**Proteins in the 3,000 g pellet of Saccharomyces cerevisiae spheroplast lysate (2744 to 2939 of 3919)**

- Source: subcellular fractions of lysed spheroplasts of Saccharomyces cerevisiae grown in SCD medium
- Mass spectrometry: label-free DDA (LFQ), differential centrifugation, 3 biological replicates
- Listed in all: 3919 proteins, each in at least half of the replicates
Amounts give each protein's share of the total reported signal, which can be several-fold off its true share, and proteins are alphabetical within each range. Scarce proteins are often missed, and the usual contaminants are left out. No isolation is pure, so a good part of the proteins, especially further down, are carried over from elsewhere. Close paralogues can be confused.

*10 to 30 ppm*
- ABD1 (mRNA cap guanine-N(7) methyltransferase)
- ACF4 (Assembly-complementing factor 4)
- ADA2 (SAGA complex subunit ADA2)
- ADH5 (Alcohol dehydrogenase 5)
- AKL1 (Serine/threonine-protein kinase AKL1)
- ALT2 (Inactive alanine aminotransferase)
- AST2 (Protein AST2)
- BDP1 (Transcription factor TFIIIB component B'')
- BET3 (Trafficking protein particle complex subunit BET3)
- BIM1 (Protein BIM1)
- BNI1 (Protein BNI1)
- BUD3 (Bud site selection protein 3)
- BUL1 (Ubiquitin ligase-binding protein BUL1)
- BUL2 (Ubiquitin ligase-binding protein BUL2)
- BYE1 (Transcription factor BYE1)
- CAF16 (CCR4-associated factor 16)
- CDC50 (Phospholipid-transporting ATPase accessory subunit CDC50)
- CET1 (mRNA-capping enzyme subunit beta)
- CGI121 (EKC/KEOPS complex subunit CGI121)
- COG4 (Conserved oligomeric Golgi complex subunit 4)
- COX18 (Cytochrome c oxidase assembly protein COX18, mitochondrial)
- COX19 (Cytochrome c oxidase assembly protein COX19)
- COX23 (Cytochrome c oxidase-assembly factor COX23, mitochondrial)
- CPR4 (Peptidyl-prolyl cis-trans isomerase CPR4)
- CPR8 (Peptidyl-prolyl cis-trans isomerase CYP8)
- CRD1 (Cardiolipin synthase (CMP-forming))
- DHR2 (Probable ATP-dependent RNA helicase DHR2)
- DMA1 (E3 ubiquitin-protein ligase DMA1)
- DUG2 (Probable di- and tripeptidase DUG2)
- ECM25 (Protein ECM25)
- ECM29 (Proteasome component ECM29)
- ECO1 (N-acetyltransferase ECO1)
- EFM4 (Protein-lysine N-methyltransferase EFM4)
- EGT2 (Protein EGT2)
- ELP6 (Elongator complex protein 6)
- FAD1 (Flavin adenine dinucleotide synthase)
- FAP7 (Adenylate kinase isoenzyme 6 homolog FAP7)
- FAR11 (Factor arrest protein 11)
- FAR7 (Factor arrest protein 7)
- FEX2/FEX1 (Fluoride export protein 2)
- FIP1 (Pre-mRNA polyadenylation factor FIP1)
- FKH1 (Fork head protein homolog 1)
- FKH2 (Fork head protein homolog 2)
- GAB1 (GPI transamidase component GAB1)
- GIS4 (Protein GIS4)
- GLO4 (Hydroxyacylglutathione hydrolase, mitochondrial)
- GNT1 (Glucose N-acetyltransferase 1)
- GPB2 (Guanine nucleotide-binding protein subunit beta 2)
- GSH2 (Glutathione synthetase GSH2)
- GTR1 (GTP-binding protein GTR1)
- GTR2 (GTP-binding protein GTR2)
- GTS1 (Protein GTS1)
- GUP1 (Membrane-bound O-acyltransferase GUP1)
- GYP5 (GTPase-activating protein GYP5)
- HAP2 (Transcriptional activator HAP2)
- HDA2 (HDA1 complex subunit 2)
- HEM3 (Porphobilinogen deaminase)
- HFI1 (SAGA complex subunit HFI1)
- HPM1 (Histidine protein methyltransferase 1)
- HSH155 (U2 snRNP component HSH155)
- HSP12 (12 kDa heat shock protein)
- HSV2 (SVP1-like protein 2)
- HUL5 (E3 ubiquitin-protein ligase HUL5)
- IBD2 (Protein IBD2)
- IES2 (Ino eighty subunit 2)
- IKI1 (Elongator complex protein 5)
- IMP1 (Mitochondrial inner membrane protease subunit 1)
- IMP2 (Mitochondrial inner membrane protease subunit 2)
- INA22 (Inner membrane assembly complex subunit 22)
- INO2 (Protein INO2)
- IPI1 (Pre-rRNA-processing protein IPI1)
- IRC8 (Uncharacterized protein IRC8)
- IVY1 (Protein IVY1)
- IXR1 (Intrastrand cross-link recognition protein)
- IZH2 (ADIPOR-like receptor IZH2)
- KHA1 (K(+)/H(+) antiporter 1)
- KTD1 (Protein-toxin resistance protein KTD1)
- KTI12 (Protein KTI12)
- KTR7 (Probable mannosyltransferase KTR7)
- LAS17 (Proline-rich protein LAS17)
- LDO16 (Lipid droplet organization protein LDO16)
- LEA1 (U2 small nuclear ribonucleoprotein A')
- LMO1 (ELMO family protein LMO1)
- LOS1 (Exportin-T)
- LPP1 (Lipid phosphate phosphatase 1)
- MDM12 (Mitochondrial distribution and morphology protein 12)
- MDM32 (Mitochondrial distribution and morphology protein 32)
- MDM34 (Mitochondrial distribution and morphology protein 34)
- MDM36 (Mitochondrial distribution and morphology protein 36)
- MIG1 (Regulatory protein MIG1)
- MNL2 (Putative endoplasmic reticulum mannosidase MNL2)
- MNT3 (Alpha-1,3-mannosyltransferase MNT3)
- MOB2 (CBK1 kinase activator protein MOB2)
- MOD5 (tRNA dimethylallyltransferase)
- MPO1 (2-hydroxy-palmitic acid dioxygenase MPO1)
- MRX10 (MIOREX complex component 10)
- MTC2 (Maintenance of telomere capping protein 2)
- MTC4 (Maintenance of telomere capping protein 4)
- MTD1 (Methylenetetrahydrofolate dehydrogenase [NAD(+)])
- MTM1 (Mitochondrial carrier protein MTM1)
- MUP1 (High-affinity methionine permease)
- NAM8 (Protein NAM8)
- NHX1 (Endosomal/prevacuolar sodium/hydrogen exchanger)
- NMA111 (Pro-apoptotic serine protease NMA111)
- NTH1 (Cytosolic neutral trehalase)
- NUT2 (Mediator of RNA polymerase II transcription subunit 10)
- OCH1 (Initiation-specific alpha-1,6-mannosyltransferase)
- ORC5 (Origin recognition complex subunit 5)
- PBA1 (Proteasome chaperone 1)
- PBS2 (MAP kinase kinase PBS2)
- PCC1 (EKC/KEOPS complex subunit PCC1)
- PDR1 (Transcription factor PDR1)
- PEX19 (Peroxisomal membrane protein import receptor PEX19)
- PFA4 (Palmitoyltransferase PFA4)
- PHA2 (Probable prephenate dehydratase)
- PHO23 (Transcriptional regulatory protein PHO23)
- PIF1 (ATP-dependent DNA helicase PIF1)
- PIN3 ([PSI+] inducibility protein 3)
- PKP1 ([Pyruvate dehydrogenase (acetyl-transferring)] kinase 1, mitochondrial)
- PLP2 (Phosducin-like protein 2)
- PNP1 (Purine nucleoside phosphorylase)
- PPH21 (Serine/threonine-protein phosphatase PP2A-1 catalytic subunit)
- PRS2 (Ribose-phosphate pyrophosphokinase 2)
- PSR2 (Probable phosphatase PSR2)
- PTC6 ([Pyruvate dehydrogenase [acetyl-transferring]]-phosphatase 2, mitochondrial)
- PTK2 (Serine/threonine-protein kinase PTK2/STK2)
- PUF2 (mRNA-binding protein PUF2)
- RBS1 (RNA-binding suppressor of PAS kinase protein 1)
- RCO1 (Transcriptional regulatory protein RCO1)
- REH1 (Cytoplasmic 60S subunit biogenesis factor REH1)
- RRP46 (Exosome complex component RRP46)
- RTG1 (Retrograde regulation protein 1)
- SAT4 (Serine/threonine-protein kinase HAL4/SAT4)
- SCP1 (Transgelin)
- SFT1 (Protein transport protein SFT1)
- SIN4 (Mediator of RNA polymerase II transcription subunit 16)
- SIP3 (Membrane-anchored lipid-binding protein SIP3)
- SIR3 (Regulatory protein SIR3)
- SKG6 (Protein SKG6)
- SLT2 (Mitogen-activated protein kinase SLT2/MPK1)
- SMF1 (Manganese transporter SMF1)
- SMP3 (GPI mannosyltransferase 4)
- SNF5 (SWI/SNF chromatin-remodeling complex subunit SNF5)
- SNT1 (Probable DNA-binding protein SNT1)
- SNU114 (Pre-mRNA-splicing factor SNU114)
- SNU71 (U1 small nuclear ribonucleoprotein component SNU71)
- SOL2 (6-phosphogluconolactonase-like protein 2)
- SPB4 (ATP-dependent rRNA helicase SPB4)
- SRB6 (Mediator of RNA polymerase II transcription subunit 22)
- SSL1 (General transcription and DNA repair factor IIH subunit SSL1)
- STB3 (Protein STB3)
- STE12 (Protein STE12)
- SUA7 (Transcription initiation factor IIB)
- SUS1 (SAGA complex subunit SUS1)
- SVP26 (Protein SVP26)
- SWI6 (Regulatory protein SWI6)
- TAH1 (TPR repeat-containing protein associated with Hsp90)
- TFC7 (Transcription factor tau 55 kDa subunit)
- TGL5 (Triacylglycerol lipase 5)
- TLG1 (t-SNARE affecting a late Golgi compartment protein 1)
- TMA64 (Translation machinery-associated protein 64)
- TOR2 (Serine/threonine-protein kinase TOR2)
- TPK2 (cAMP-dependent protein kinase type 2)
- TPO4 (Polyamine transporter 4)
- TPT1 (tRNA 2'-phosphotransferase)
- TRM11 (tRNA (guanine(10)-N(2))-methyltransferase)
- TRS20 (Trafficking protein particle complex subunit 20)
- TSR2 (Pre-rRNA-processing protein TSR2)
- TSR4 (20S rRNA accumulation protein 4)
- TYR1 (Prephenate dehydrogenase [NADP(+)])
- UBP16 (Ubiquitin carboxyl-terminal hydrolase 16)
- UBP2 (Ubiquitin carboxyl-terminal hydrolase 2)
- VHC1 (Vacuolar cation-chloride cotransporter 1)
- VPS45 (Vacuolar protein sorting-associated protein 45)
- VPS5 (Vacuolar protein sorting-associated protein 5)
- WHI4 (Protein WHI4)
- XPT1 (Xanthine phosphoribosyltransferase 1)
- YBL055C (Deoxyribonuclease Tat-D)
- YCR090C (UPF0587 protein YCR090C)
- YDL183C (Uncharacterized protein YDL183C)
- YGL117W (Uncharacterized protein YGL117W)
- YHL017W (Uncharacterized membrane protein YHL071W)
- YHL018W (Putative pterin-4-alpha-carbinolamine dehydratase)
- YHR138C (Uncharacterized protein YHR138C)
- YIL077C (PUP1 protein homolog)
- YJL133C-A (Uncharacterized protein YJL133C-A)
- YJL193W (Uncharacterized transporter YJL193W)
- YLR036C (Uncharacterized protein YLR036C)
- YLR363W-A (Uncharacterized protein YLR363W-A)
- YML108W (Uncharacterized protein YML108W)
- YND1 (Golgi apyrase)
- YNL208W (Uncharacterized protein YNL208W)
- YNR048W (Phospholipid-transporting ATPase accessory subunit CRF1)
- YPS7 (Aspartic proteinase yapsin-7)
- ZRG17 (Protein ZRG17)
- ZTA1 (Probable quinone oxidoreductase)